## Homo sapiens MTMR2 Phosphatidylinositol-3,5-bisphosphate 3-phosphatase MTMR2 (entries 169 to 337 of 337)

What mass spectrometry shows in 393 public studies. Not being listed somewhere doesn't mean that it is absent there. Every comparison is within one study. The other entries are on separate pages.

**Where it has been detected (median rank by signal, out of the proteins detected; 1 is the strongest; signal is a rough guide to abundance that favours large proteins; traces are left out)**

- fibroblasts (Homo sapiens with Murine respirovirus); rank 4100 of 7300 (1 study)
- fibroblasts (Homo sapiens with human cytomegalovirus); rank 3900 of 6600 (1 study)
- MV4-11 cells; rank 4400 of 8400 (2 studies, 3800 to 4900)
- LNCaP cells; rank 3900 of 6600 (3 studies, 3500 to 4900)
- HEK293 cells; rank 4100 of 7200 (20 studies, middle half 3200 to 4600)
- dermal fibroblasts; rank 3800 of 6100 (4 studies, 3400 to 5100)
- cultured adipocytes; rank 3700 of 6000 (1 study)
- cancer-associated fibroblasts; rank 4000 of 6700 (2 studies, 3700 to 4200)
- T-REx-293 cells; rank 4600 of 8900 (1 study)
- 1321N1 cells; rank 5000 of 11000 (1 study)
- HFFF2 cells; rank 4000 of 6700 (1 study)
- bone marrow mesenchymal stromal cells; rank 3700 of 5800 (1 study)
- SW620 cells; rank 4000 of 6800 (3 studies, 3600 to 4000)
- HFFF2 cells (Homo sapiens with Human betaherpesvirus 5); rank 4000 of 6800 (1 study)
- LGG275 astrocytoma cells; rank 3500 of 5300 (1 study)
- THP-1 macrophages (Homo sapiens with Vaccinia virus); rank 4100 of 7200 (1 study)
- DU145 cells; rank 3800 of 6200 (2 studies, 3700 to 3900)
- A549 cells; rank 4200 of 7400 (13 studies, middle half 4100 to 4700)
- ovarian clear cell carcinoma cells; rank 3800 of 6100 (1 study)
- AC16 cells; rank 3900 of 6500 (2 studies, 3500 to 4400)
- DLD-1 cells; rank 4700 of 9300 (2 studies, 3900 to 5600)
- HCT116 cells; rank 4500 of 8300 (7 studies, 2600 to 4800)
- liver sinusoidal endothelial cells; rank 4100 of 6800 (1 study)
- breast tumor; rank 4000 of 6700 (1 study)
- HEK293T cells; rank 4200 of 7300 (16 studies, middle half 3600 to 4400)
- fibroblasts; rank 4100 of 6800 (3 studies, 3000 to 4100)
- MRC-5 cells (Homo sapiens with Simian adenovirus Y25 with Severe acute respiratory syndrome coronavirus 2); rank 3800 of 5900 (1 study)
- DKFZ-BT66 cells; rank 3800 of 5700 (1 study)
- aortic smooth muscle cells; rank 3600 of 5300 (1 study)
- LPS141 cells; rank 4500 of 8200 (1 study)
- cultured breast cell line; rank 4200 of 6900 (1 study)
- tumor pericytes; rank 3700 of 5600 (1 study)
- PC-3 cells; rank 4200 of 6900 (5 studies, 3200 to 4300)
- MDA-MB-231 cells; rank 4100 of 6600 (7 studies, 2200 to 5800)
- pluripotent stem cells; rank 3800 of 5600 (1 study)
- HaCaT cells (Homo sapiens with Human alphaherpesvirus 1); rank 3800 of 5800 (1 study)
- A549 cells (Homo sapiens with Simian adenovirus Y25 with Severe acute respiratory syndrome coronavirus 2); rank 4000 of 6400 (1 study)
- MDA-MB-468 cells; rank 4700 of 8800 (2 studies, 4700 to 4800)
- PSN1 cells; rank 4800 of 8900 (1 study)
- retinal pigment epithelium; rank 4300 of 7100 (1 study)
- Huh7 cells; rank 5000 of 9800 (3 studies, 4100 to 6500)
- iPSC-derived midbrain progenitor cells; rank 4100 of 6700 (1 study)
- pancreatic cancer cells; rank 4300 of 7000 (2 studies, 4000 to 4500)
- lentoid bodies; rank 4800 of 8700 (1 study)
- OECM-1 cells; rank 4200 of 6700 (1 study)
- iPSC-derived astrocytes; rank 4200 of 6900 (3 studies, 4200 to 4700)
- SK-MEL-28 cells; rank 5300 of 11000 (1 study)
- pleura; rank 3800 of 5500 (1 study)
- AML cells; rank 4200 of 6600 (1 study)
- HepG2 cells; rank 4700 of 8200 (5 studies, 3900 to 5400)
- synovial fibroblasts; rank 4000 of 6000 (1 study)
- proximal tubular epithelial cells; rank 4100 of 6400 (1 study)
- left ventricle; rank 4200 of 6700 (2 studies, 4200 to 4300)
- HFFF-TERT fibroblasts (Homo sapiens with Human betaherpesvirus 5); rank 4300 of 7000 (2 studies, 4300 to 4400)
- DKFZ-BT40 cells; rank 3900 of 5600 (1 study)
- umbilical vein endothelial cells; rank 4100 of 6200 (2 studies, 3800 to 4400)
- pancreatic islets; rank 4400 of 6900 (1 study)
- hippocampal graft (Homo sapiens with Mus musculus); rank 4600 of 7600 (1 study)
- MRC-5 cells; rank 4000 of 5900 (1 study)
- NCI-H2030 cells; rank 4700 of 7900 (1 study)
- Merkel cell carcinoma xenograft tumor (Homo sapiens with Mus musculus); rank 5500 of 11000 (1 study)
- OV81.2 cells; rank 4500 of 7200 (1 study)
- embryonic stem cells; rank 4800 of 8100 (4 studies, 3600 to 6000)
- LS180 cells; rank 5600 of 11000 (1 study)
- germinal vesicle oocytes; rank 4100 of 6000 (1 study)
- VCaP cells; rank 4500 of 7100 (1 study)
- JJN-3 cells; rank 4900 of 8400 (1 study)
- prostate cancer organoids; rank 4600 of 7100 (1 study)
- thoracic aorta; rank 4500 of 6800 (1 study)
- HT-1080 cells; rank 5000 of 8500 (2 studies, 4700 to 5300)
- VL-17A cells; rank 4300 of 6100 (1 study)
- A431 cells; rank 4900 of 8000 (2 studies, 4800 to 5000)
- cancer cell lines; rank 4600 of 6900 (2 studies, 4000 to 5100)
- SEM cells; rank 4900 of 8100 (1 study)
- HEK293 Flp-In cells; rank 5000 of 8400 (1 study)
- LP-1 cells; rank 5000 of 8100 (1 study)
- AsPC-1 cells; rank 4500 of 6700 (1 study)
- valve interstitial cells; rank 4800 of 7600 (1 study)
- 293T cells (Homo sapiens with Severe acute respiratory syndrome coronavirus 2); rank 4800 of 7600 (1 study)
- 293T cells; rank 4900 of 7600 (1 study)
- A-498 cells; rank 4800 of 7400 (1 study)
- glioma stem cells; rank 5200 of 8500 (2 studies, 4100 to 6200)
- Caco-2 cells (Homo sapiens with Severe acute respiratory syndrome coronavirus 2); rank 4800 of 7400 (1 study)
- kidney tubulointerstitium; rank 4700 of 6800 (1 study)
- Ishikawa cells; rank 4700 of 6800 (1 study)
- OCI-Ly1 cells; rank 5100 of 7900 (1 study)
- OPM-2 cells; rank 5200 of 8100 (1 study)
- SK-MEL-2 cells; rank 5100 of 8000 (1 study)
- renal proximal tubular epithelial cells (Homo sapiens with BK polyomavirus); rank 5000 of 7500 (1 study)
- renal proximal tubular epithelial cells; rank 5000 of 7500 (1 study)
- lung; rank 5800 of 9800 (2 studies, 5700 to 5900)
- NALM-6 cells; rank 5400 of 8100 (1 study)
- NCI-H660 cells; rank 5800 of 9500 (1 study)
- SW1463 cells; rank 5600 of 8600 (1 study)
- colorectal tumor; rank 6100 of 10000 (1 study)
- SNU-C5 cells; rank 5400 of 8000 (1 study)
- MIA PaCa-2 cells; rank 5800 of 8600 (1 study)
- SNU-C5 cells (Homo sapiens with Escherichia coli); rank 6000 of 9100 (1 study)

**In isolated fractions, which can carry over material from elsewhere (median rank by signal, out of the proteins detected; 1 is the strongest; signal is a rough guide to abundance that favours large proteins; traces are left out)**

- brain white matter, myelin; rank 790 of 4600 (1 study)
- cerebral cortex, synaptoneurosomes; rank 1000 of 5400 (1 study)
- spinal cord, synaptoneurosomes; rank 1500 of 5500 (1 study)
- A549 cells, early endosomes (Homo sapiens with Influenza A virus); rank 2200 of 7400 (1 study)

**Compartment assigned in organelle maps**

- nucleus (UniProt gives cytoplasm and early endosome membrane); U2OS cells
- cytosol; SGBS preadipocytes

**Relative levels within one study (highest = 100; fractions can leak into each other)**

- RPE1 cells 100, U2OS cells 91, HCT116 cells 54, HEK293T cells 48
- NCI-H1975 cells 100, BLM cells 74, SK-MEL-147 cells 63, LPS141 cells 56, down to K562 cells 20
- HPAC cells 100, Panc 10.05 cells 59, SW1990 cells 54, PANC-1 cells 44, down to MIA PaCa-2 cells 25
- NCI-H1437 cells culture medium 100, NCI-H23 cells culture medium 36, NCI-H1975 cells culture medium 30
- SK-OV-3 cells 100, ES-2 cells 88, JHOC-5 cells 87, OVSAHO cells 67, down to IGROV1 cells 49

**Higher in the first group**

- CR-1-31-B (10 nM, 36 h) vs DMSO [human A375 melanoma cells]: 1.5x (n=4)
- EBV infection (2 days) vs uninfected [primary B cells isolated from human peripheral blood and cultured]: 2.1x (n=3)
- EBV infection (4 days) vs uninfected [primary B cells isolated from human peripheral blood and cultured]: 2.3x (n=3)
- EBV infection (7 days) vs uninfected [primary B cells isolated from human peripheral blood and cultured]: 2.7x (n=3)
- EBV infection (14 days) vs uninfected [primary B cells isolated from human peripheral blood and cultured]: 2.4x (n=3)
- EBV infection (28 days) vs uninfected [primary B cells isolated from human peripheral blood and cultured]: 2.8x (n=3)
- cortical organoids (IDMA medium) vs undifferentiated iPSCs [10-week cortical organoids differentiated from human induced pluripotent stem cells vs human induced pluripotent stem cells (UCLiOO017-A-1 line)]: 1.7x (n=3)
- Ngn2-induced neurons (18 days) vs hiPSCs [human hiPSC-derived Ngn2-induced neurons vs human hiPSCs]: 2.8x (n=2)
- day 8 vs day 0 of neuronal differentiation [H9 human embryonic stem cells differentiating into induced neurons by NGN2 induction]: 1.4x (n=2)
- day 10 vs day 0 of neuronal differentiation [H9 human embryonic stem cells differentiating into induced neurons by NGN2 induction]: 1.5x (n=2)
- day 12 vs day 0 of neuronal differentiation [H9 human embryonic stem cells differentiating into induced neurons by NGN2 induction]: 1.4x (n=2)
- day 40 neurons vs undifferentiated iPSCs [human iPSC-derived NGN2-induced glial-free excitatory neurons (igNeurons) differentiated from iPSCs]: 1.5x (n=3)
- imatinib-resistant ImR vs parental K562, both drug-free [human K562 chronic myeloid leukemia cells and their imatinib-resistant derivative ImR]: 1.5x (n=4)
- lymphocyte-rich hepatocellular carcinoma vs adjacent normal tissue [formalin-fixed paraffin-embedded liver tissue from patients with hepatocellular carcinoma]: 1.7x (n=13)
- day 15 of differentiation vs day 0, wild type [human LUHMES cells differentiated towards neurons in culture]: 1.5x (n=3)
- hydroxychloroquine vs water control [human MIA PaCa-2 pancreatic cancer cells]: quantified only in HCQ (n=3)
- BCL2 inhibitor (72 h) vs DMSO [human high-grade serous ovarian cancer cells]: 2.6x (n=3)
- MEK inhibitor (72 h) vs DMSO [human high-grade serous ovarian cancer cells]: 1.8x (n=3)
- retinoic acid (7 days) vs vehicle [human SH-SY5Y neuroblastoma cells]: quantified only in RA 7 d (n=3)
- differentiated vs undifferentiated, wild type [human SH-SY5Y neuroblastoma cells]: 1.5x (n=3)
- day 90 vs day 60 [intact dorsal forebrain-enriched telencephalic organoids grown from human H9 embryonic stem cells]: 1.4x (n=3)

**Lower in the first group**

- dBET6-resistant vs parental [human A1847 ovarian cancer cells]: quantified only in parental (n=4)
- embryoid bodies vs iPSCs [embryoid bodies differentiated from human hi12 iPSCs vs human hi12 induced pluripotent stem cells]: 1.4x (n=3)
- embryoid body differentiation vs undifferentiated stem cells [embryoid bodies differentiated from human HS980 embryonic stem cells vs human HS980 embryonic stem cells]: 1.4x (n=3)
- hypoxia (1% O2, 1 week) vs normoxia (21% O2) [human HEK293 wild-type cells]: 1.6x (n=3)
- Torin2 (24 h) vs DMSO [human HMC3 microglial cells]: 1.9x (n=3)
- iPSC 201B7 vs parental dermal fibroblasts [human induced pluripotent stem cells 201B7 vs human dermal fibroblasts HDF1388 in culture]: 1.7x (n=3)
- day 17 of differentiation vs day 0 [human induced pluripotent stem cells differentiated into keratinocytes in culture]: 1.9x (n=5)
- day 4 of differentiation vs day 0 iPSCs [human Ff-I01 iPSCs differentiated into hepatocyte-like cells in 2D culture]: 1.5x (n=2)
- day 7 of differentiation vs day 0 iPSCs [human Ff-I01 iPSCs differentiated into hepatocyte-like cells in 2D culture]: 2.1x (n=3)
- day 9 of differentiation vs day 0 iPSCs [human Ff-I01 iPSCs differentiated into hepatocyte-like cells in 2D culture]: 1.9x (n=3)
- day 11 of differentiation vs day 0 iPSCs [human Ff-I01 iPSCs differentiated into hepatocyte-like cells in 2D culture]: 2.4x (n=3); this study has 3 more such comparisons
- basal-out suspension culture vs Matrigel culture, both in differentiation medium for 6 days [human jejunal enteroids derived from adult stem cells]: quantified only in Matrigel enteroids (n=4)
- 5 uM brequinar (24 h) vs DMSO [human PaTu-8902 pancreatic cancer cells]: 1.5x (n=3)
- 500 nM brequinar (7 days) vs DMSO [human PaTu-8902 pancreatic cancer cells]: 2x (n=3)
- 5 uM brequinar (7 days) vs DMSO [human PaTu-8902 pancreatic cancer cells]: 1.9x (n=3)
- day 3 vs day 0 of neuronal induction, 2D culture [human ReNcell neural stem cells differentiated into neurons]: 1.4x (n=2)
- MZ1-resistant vs parental [human SUM159 breast cancer cells]: 2.8x (n=4)
- temozolomide for 6 days vs untreated [human U251 glioblastoma cells under continuous temozolomide treatment]: 1.5x (n=5)
- reconditioning with whole blood vs decellularized [tissue-engineered human veins]: 1.7x (n=15)

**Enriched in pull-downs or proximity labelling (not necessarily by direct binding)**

- GFP-NRBP1 pull-down vs wild-type cells (no GFP), untreated [anti-GFP pull-downs from human HEK293 cells]: 2.4x (n=5, technical repeats)

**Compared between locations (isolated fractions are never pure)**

- late vs early endosomes, infected without amphotericin B [Homo sapiens A549 cells]: 2.6x lower (n=3)
- membrane/organelle fraction vs cytosol, resting cells [Homo sapiens CD4+ T cells]: 1.6x lower (n=3)
- isolated cerebral vessels vs bulk cortical tissue [cortical brain tissue of healthy adult humans]: 4.3x lower (n=4)
- immortalized HCMEC/D3 cells vs primary HBMVEC [Homo sapiens]: 1.6x lower (n=3)
- KURAMOCHI vs NIHOVCAR3 cells [Homo sapiens]: quantified only in KURAMOCHI (n=6)
- nucleus vs whole cell input [human neural stem cells]: 1.7x lower (n=4)
- nucleus vs cytosol [human neural stem cells]: 1.8x lower (n=4)

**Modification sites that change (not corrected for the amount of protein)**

- S58 phosphorylation (Q13614): 10% serum (10 min) vs untreated [human cardiac myocytes (HCM) in culture]: 2.1x lower (n=4)
- S58 phosphorylation (Q13614): 10% serum (10 min) vs untreated [human HepG2 cells]: 1.8x lower (n=4)
- S58 phosphorylation (Q13614): 10% serum (10 min) vs untreated [human ML-1 cells]: 1.7x lower (n=4)
- S58 phosphorylation (Q13614): cisplatin for 24 h vs untreated, V5-CT45 cells [human OVCAR5 ovarian cancer cells]: 1.8x lower (n=4)
- S58 phosphorylation (Q13614): USP7 inhibitor (4 h) vs untreated [human retinal pigment epithelial cells]: 1.3x lower (n=2)
- S58 phosphorylation (Q13614): kinase-dead DYRK1A(K188R)-SFB vs wild-type DYRK1A-SFB overexpression [human RPE-1 retinal pigment epithelial cells]: 1.4x lower (n=4)
- S6 phosphorylation (Q13614): 10% serum (10 min) vs untreated [human DLD-1 cells]: 36x lower (n=4)
- S6 phosphorylation (Q13614): 10% serum (10 min) vs untreated [human HaCaT cells]: 6.9x lower (n=4)
- S630 phosphorylation (Q13614): CRP-XL (10 µg/ml, 5 min) vs resting [washed blood platelets from healthy adult volunteers]: 2x lower (n=5)
- S631 phosphorylation (Q13614): VEGFA (25 ng/ml, 15 min) vs untreated [human coronary artery endothelial cells in culture]: 76x lower (n=4)
- S631 phosphorylation (Q13614): MRTX1257 (24 h) vs DMSO [human MIA PaCa-2 pancreatic cancer cells]: 1.4x higher (n=4)
- S631 phosphorylation (Q13614): kinase-dead DYRK1A(K188R)-SFB vs wild-type DYRK1A-SFB overexpression [human RPE-1 retinal pigment epithelial cells]: 1.7x lower (n=4)